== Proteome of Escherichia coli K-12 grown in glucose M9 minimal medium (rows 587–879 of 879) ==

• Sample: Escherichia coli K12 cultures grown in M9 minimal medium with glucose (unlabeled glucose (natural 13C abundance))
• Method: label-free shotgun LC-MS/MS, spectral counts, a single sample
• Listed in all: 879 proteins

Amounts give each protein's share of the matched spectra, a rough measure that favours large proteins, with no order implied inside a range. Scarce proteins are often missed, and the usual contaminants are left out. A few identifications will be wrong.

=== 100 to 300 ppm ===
• acnA (Aconitate hydratase)
• acs (Acetyl-coenzyme A synthetase)
• allR (HTH-type transcriptional repressor AllR)
• ampH (D-alanyl-D-alanine-carboxypeptidase/endopeptidase AmpH)
• argE (Acetylornithine deacetylase)
• aroB (3-dehydroquinate synthase)
• aroC (Chorismate synthase)
• aroD (3-dehydroquinate dehydratase)
• AU473_06680 (cysteine-S-conjugate beta-lyase)
• AU473_07475 (LysM domain-containing protein)
• AU473_10355 (Aspartate-semialdehyde dehydrogenase)
• AU473_23505 (Ribonuclease I)
• AU473_23645 (Iron(III) enterobactin esterase)
• AU473_27585 (GNAT family N-acetyltransferase)
• avtA (Valine-pyruvate aminotransferase)
• azoR (FMN-dependent NADH:quinone oxidoreductase)
• bepA (Beta-barrel assembly-enhancing protease)
• bioD1 (ATP-dependent dethiobiotin synthetase BioD 1)
• btuB (Vitamin B12 transporter BtuB)
• btuE (Thioredoxin/glutathione peroxidase BtuE)
• cdd (Cytidine deaminase)
• cfa (Cyclopropane-fatty-acyl-phospholipid synthase)
• cheB (Protein-glutamate methylesterase/protein-glutamine glutaminase)
• copA (Copper-exporting P-type ATPase)
• corC (Magnesium and cobalt efflux protein CorC)
• creA (Protein CreA)
• crl (Sigma factor-binding protein Crl)
• cusB (Cation efflux system protein CusB)
• cyoB (Cytochrome bo(3) ubiquinol oxidase subunit 1)
• cysB (HTH-type transcriptional regulator CysB)
• cysH (Phosphoadenosine 5'-phosphosulfate reductase)
• ddlA (D-alanine--D-alanine ligase A)
• deaD (ATP-dependent RNA helicase DeaD)
• deoA (Thymidine phosphorylase)
• dkgB (Methylglyoxal reductase DkgB)
• dnaB (Replicative DNA helicase DnaB)
• dsbG (Thiol:disulfide interchange protein DsbG)
• dusA (tRNA-dihydrouridine(20/20a) synthase)
• dxs (1-deoxy-D-xylulose-5-phosphate synthase)
• ECs_1625 (Bor protein)
• elaA (Protein ElaA)
• fabF (3-oxoacyl-[acyl-carrier-protein] synthase 2)
• fabH (Beta-ketoacyl-[acyl-carrier-protein] synthase III)
• fadL (Long-chain fatty acid transport protein)
• fdhE (Protein FdhE)
• fepB (Ferric enterobactin-binding periplasmic protein FepB)
• fkpB (FKBP-type 16 kDa peptidyl-prolyl cis-trans isomerase)
• flgE (Flagellar hook protein FlgE)
• flgG (Flagellar basal-body rod protein FlgG)
• flgI (Flagellar P-ring protein)
• flgK (Flagellar hook-associated protein 1)
• fliA (RNA polymerase sigma factor FliA)
• fliG (Flagellar motor switch protein FliG)
• fliL (Flagellar protein FliL)
• folC (Dihydrofolate synthase/folylpolyglutamate synthase)
• folD (Bifunctional protein FolD)
• folX (Dihydroneopterin triphosphate 2'-epimerase)
• fre (NAD(P)H-flavin reductase)
• frmA (S-(hydroxymethyl)glutathione dehydrogenase)
• frsA (Esterase FrsA)
• fruB (Multiphosphoryl transfer protein)
• ftnA (Bacterial non-heme ferritin)
• ftsA (Cell division protein FtsA)
• ftsY (Signal recognition particle receptor FtsY)
• galK (Galactokinase)
• gcd (Glucose dehydrogenase)
• gcvH (Glycine cleavage system H protein)
• ghrA (Glyoxylate/hydroxypyruvate reductase A)
• glgA (Glycogen synthase)
• glgB (1,4-alpha-glucan branching enzyme GlgB)
• glgP (Alpha-1,4 glucan phosphorylase)
• glk (Glucokinase)
• glnE (Bifunctional glutamine synthetase adenylyltransferase/adenylyl-removing enzyme)
• glpX (Fructose-1,6-bisphosphatase)
• gmk (Guanylate kinase)
• gpr (L-glyceraldehyde 3-phosphate reductase)
• gpt (Xanthine-guanine phosphoribosyltransferase)
• gshB (Glutathione synthetase)
• gsiA (Glutathione import ATP-binding protein GsiA)
• gsiB (Glutathione-binding protein GsiB)
• gsk (Guanosine-inosine kinase)
• gss (Bifunctional glutathionylspermidine synthetase/amidase)
• gstA (Glutathione S-transferase GstA)
• hdhA (7alpha-hydroxysteroid dehydrogenase)
• hemB (Delta-aminolevulinic acid dehydratase)
• hemC (Porphobilinogen deaminase)
• hemE (Uroporphyrinogen decarboxylase)
• hflD (High frequency lysogenization protein HflD)
• hflX (GTPase HflX)
• hfq (RNA-binding protein Hfq)
• hisA (1-(5-phosphoribosyl)-5-[(5-phosphoribosylamino)methylideneamino] imidazole-4-carboxamide isomerase)
• hisF (Imidazole glycerol phosphate synthase subunit HisF)
• hisI (Histidine biosynthesis bifunctional protein HisIE)
• htpX (Protease HtpX)
• iadA (Isoaspartyl dipeptidase)
• ibaG (Acid stress protein IbaG)
• ihfA (Integration host factor subunit alpha)
• ihfB (Integration host factor subunit beta)
• ilvH (Acetolactate synthase small subunit)
• infA (Translation initiation factor IF-1)
• iscA (Iron-binding protein IscA)
• ispF (2-C-methyl-D-erythritol 2,4-cyclodiphosphate synthase)
• ispH (4-hydroxy-3-methylbut-2-enyl diphosphate reductase)
• ivy (Inhibitor of vertebrate lysozyme)
• kbl (2-amino-3-ketobutyrate coenzyme A ligase)
• lepB (Signal peptidase I)
• ligA (DNA ligase)
• lipA (Lipoyl synthase)
• lldD (L-lactate dehydrogenase)
• lolD (Lipoprotein-releasing system ATP-binding protein LolD)
• lptA (Lipopolysaccharide export system protein LptA)
• lptB (Lipopolysaccharide export system ATP-binding protein LptB)
• lptE (LPS-assembly lipoprotein LptE)
• lpxA (Acyl-[acyl-carrier-protein]--UDP-N-acetylglucosamine O-acyltransferase)
• ltaE (Low specificity L-threonine aldolase)
• lysA (Diaminopimelate decarboxylase)
• macA (Macrolide export protein MacA)
• mdoD (Glucans biosynthesis protein D)
• menB (1,4-dihydroxy-2-naphthoyl-CoA synthase)
• metAS (Homoserine O-succinyltransferase)
• metJ (Met repressor)
• mfd (Transcription-repair-coupling factor)
• mglB (D-galactose/methyl-galactoside binding periplasmic protein MglB)
• miaB (tRNA-2-methylthio-N(6)-dimethylallyladenosine synthase)
• minC (Septum site-determining protein MinC)
• mlaF (Intermembrane phospholipid transport system ATP-binding protein MlaF)
• mnmG (tRNA uridine 5-carboxymethylaminomethyl modification enzyme MnmG)
• modF (ATP-binding component of molybdate transport system)
• moeB (Molybdopterin-synthase adenylyltransferase)
• mpl (UDP-N-acetylmuramate--L-alanyl-gamma-D-glutamyl-meso-2,6-diaminoheptandioate ligase)
• mprA (Transcriptional repressor MprA)
• mrcA (Penicillin-binding protein 1A)
• mrcB (Penicillin-binding protein 1B)
• mrdA (Peptidoglycan D,D-transpeptidase MrdA)
• msrA (Peptide methionine sulfoxide reductase MsrA)
• msrC (Free methionine-(R)-sulfoxide reductase)
• murB (UDP-N-acetylenolpyruvoylglucosamine reductase)
• murE (UDP-N-acetylmuramoyl-L-alanyl-D-glutamate--2,6-diaminopimelate ligase)
• murG (UDP-N-acetylglucosamine--N-acetylmuramyl-(pentapeptide) pyrophosphoryl-undecaprenol N-acetylglucosamine transferase)
• nadC (Nicotinate-nucleotide pyrophosphorylase [carboxylating])
• nagB (Glucosamine-6-phosphate deaminase)
• nagD (Ribonucleotide monophosphatase NagD)
• nlpE (Lipoprotein involved with copper homeostasis and adhesion)
• nrdB (Ribonucleoside-diphosphate reductase 1 subunit beta)
• nrdR (Transcriptional repressor NrdR)
• nuoC (NADH-quinone oxidoreductase subunit C/D)
• oppD (Oligopeptide ABC transporter ATPase)
• oppF (Oligopeptide ABC transporter ATPase)
• orn (Oligoribonuclease)
• oxyR (Hydrogen peroxide-inducible genes activator)
• parC (DNA topoisomerase 4 subunit A)
• parE (DNA topoisomerase 4 subunit B)
• pcnB (Poly(A) polymerase I)
• pdxJ (Pyridoxine 5'-phosphate synthase)
• pheA (Bifunctional chorismate mutase/prephenate dehydratase)
• phoP (Transcriptional regulatory protein PhoP)
• plsB (Glycerol-3-phosphate acyltransferase)
• pncC (Nicotinamide-nucleotide amidohydrolase PncC)
• potA (Spermidine/putrescine import ATP-binding protein PotA)
• ppk (Polyphosphate kinase)
• ppnP (Pyrimidine/purine nucleoside phosphorylase)
• pqqL (Peptidase)
• prc (Tail-specific protease)
• prfA (Peptide chain release factor 1)
• proC (Pyrroline-5-carboxylate reductase)
• psd (Phosphatidylserine decarboxylase proenzyme)
• pssA (Phosphatidylserine synthase phospholipid synthesis)
• pstB (Phosphate import ATP-binding protein PstB)
• pstS (Phosphate-binding protein PstS)
• pyrD (Dihydroorotate dehydrogenase (quinone))
• rapZ (RNase adapter protein RapZ)
• rcsB (Transcriptional regulatory protein RcsB)
• rffG (dTDP-glucose 4,6-dehydratase)
• ribD (Riboflavin biosynthesis protein RibD)
• rimM (Ribosome maturation factor RimM)
• rlmL (Ribosomal RNA large subunit methyltransferase K/L)
• rlmN (Dual-specificity RNA methyltransferase RlmN)
• rluB (Ribosomal large subunit pseudouridine synthase B)
• rmf (Ribosome modulation factor)
• rob (Right origin-binding protein)
• rpe (Ribulose-phosphate 3-epimerase)
• rpmH (Large ribosomal subunit protein bL34)
• rpoN (RNA polymerase sigma-54 factor)
• rpsQ (Small ribosomal subunit protein uS17)
• rseB (Sigma-E factor regulatory protein RseB)
• rsgA (Small ribosomal subunit biogenesis GTPase RsgA)
• rsmC (Ribosomal RNA small subunit methyltransferase C)
• rsmH (Ribosomal RNA small subunit methyltransferase H)
• rstA (Response transcriptional regulatory protein (RstB sensor))
• rsuA (Ribosomal small subunit pseudouridine synthase A)
• sbcB (Exodeoxyribonuclease I)
• sbp (Sulfate-binding protein)
• sdhB (Succinate dehydrogenase iron-sulfur subunit)
• secG (Protein-export membrane protein SecG)
• selB (Selenocysteine-specific elongation factor)
• slt (Soluble lytic murein transglycosylase)
• slyA (Transcriptional regulator SlyA)
• sodB (Superoxide dismutase [Fe])
• sohB (Peptidase)
• sopA (Protein SopA)
• spoT (Guanosine-3',5'-bis(diphosphate) 3'-pyrophosphohydrolase)
• sppA (Protease 4)
• sra (Stationary-phase-induced ribosome-associated protein)
• suhB (Nus factor SuhB)
• tatB (Sec-independent protein translocase protein TatB)
• tdk (Thymidine kinase)
• tesA (Thioesterase 1/protease 1/lysophospholipase L1)
• tgt (Queuine tRNA-ribosyltransferase)
• thyA (Thymidylate synthase)
• traI (Helicase I)
• trg (Methyl-accepting chemotaxis protein III)
• trmH (tRNA (guanosine(18)-2'-O)-methyltransferase)
• trpD (Anthranilate phosphoribosyltransferase)
• trpR (Trp operon repressor)
• truD (tRNA pseudouridine synthase D)
• tsx (Nucleoside-specific channel-forming protein Tsx)
• ttcA (tRNA-cytidine(32) 2-sulfurtransferase)
• tyrB (Aminotransferase)
• ubiG (Ubiquinone biosynthesis O-methyltransferase)
• ubiK (Ubiquinone biosynthesis accessory factor UbiK)
• uspG (Universal stress protein G)
• uvrC (UvrABC system protein C)
• uvrD (DNA helicase II)
• uvrY (Response regulator UvrY)
• wecB (UDP-N-acetylglucosamine 2-epimerase)
• wzzB (Chain length determinant protein)
• wzzE (ECA polysaccharide chain length modulation protein)
• yafC (LysR family transcriptional regulator)
• yagU (Inner membrane protein YagU)
• yahK (Broad specificity NADPH-dependent aldehyde reductase)
• ybgK (Carboxylase)
• ybhC (Pectinesterase)
• ybhG (UPF0194 membrane protein YbhG)
• ybiB (Glycosyl transferase)
• ybiS (Probable L,D-transpeptidase YbiS)
• ycbL (Metallo-beta-lactamase domain-containing protein)
• ycdX (Probable phosphatase YcdX)
• ycdY (Redox enzyme maturation protein)
• yceI (Protein YceI)
• ycfP (UPF0227 protein YcfP)
• ycgL (Protein YcgL)
• yciO (Uncharacterized protein YciO)
• yciT (Global regulator of transcription)
• yciW (Oxidoreductase)
• yddB (TonB-dependent outer membrane receptor)
• ydhQ (Uncharacterized protein YdhQ)
• ydiJ (D-2-hydroxyglutarate dehydrogenase)
• yecA (Uncharacterized protein)
• yedD (Lipoprotein)
• yeeN (Probable transcriptional regulatory protein YeeN)
• yeeZ (Protein YeeZ)
• yegQ (tRNA hydroxylation protein P)
• yeiP (Elongation factor P-like protein)
• yejK (Nucleoid-associated protein YejK)
• yejL (UPF0352 protein YejL)
• yfcD (Uncharacterized Nudix hydrolase YfcD)
• yfcL (Uncharacterized protein YfcL)
• yfeX (Dye-decolorizing peroxidase YfeX)
• yfgD (Arsenate reductase)
• ygfB (UPF0149 protein YgfB)
• yggJ (Ribosomal RNA small subunit methyltransferase E)
• yggN (Uncharacterized protein YggN)
• yggS (Pyridoxal phosphate homeostasis protein)
• ygiB (UPF0441 protein YgiB)
• yhbL (Glyoxalase)
• yhfA (Protein YhfA)
• yhhW (Quercetin 2,3-dioxygenase)
• yhhX (Oxidoreductase)
• yhjJ (Periplasmic M16 family chaperone)
• yiaF (Uncharacterized protein YiaF)
• yibL (Uncharacterized protein YibL)
• yibP (Membrane protein)
• yidA (Sugar phosphatase YidA)
• yidR (DUF3748 domain-containing protein)
• yihI (Der GTPase-activating protein YihI)
• yijP (Phosphoethanolamine transferase EptC)
• yjbD (DUF3811 domain-containing protein)
• yjbR (Uncharacterized protein YjbR)
• yjdC (HTH tetR-type domain-containing protein)
• yjdM (Protein YjdM)
• yjgK (YhcH/YjgK/YiaL family protein)
• yliJ (Glutathione S-transferase GstB)
• ypfJ (Uncharacterized protein YpfJ)
• yqjD (Uncharacterized protein YqjD)
• Z1423/Z1504 (NAD(P)H dehydrogenase (quinone))
• Z1971 (phosphoenolpyruvate--glycerone phosphotransferase)
• Z2438 (Transport periplasmic protein)
• Z3260 (Fructose-bisphosphate aldolase class 1)
• Z4650 (Protein YrdA)
• zapA (Cell division protein ZapA)
• zapE (Cell division protein ZapE)
• zipA (Cell division protein ZipA)
• znuA (High-affinity zinc uptake system protein ZnuA)